## TG 61:6

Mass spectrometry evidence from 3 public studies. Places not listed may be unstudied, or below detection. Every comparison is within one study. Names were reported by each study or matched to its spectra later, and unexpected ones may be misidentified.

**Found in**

* Hep3B cells (Homo sapiens)  1 study
* kidney (Mus musculus)  1 study
* inguinal adipose tissue (Mus musculus)  1 study
* perigonadal adipose tissue (Mus musculus)  1 study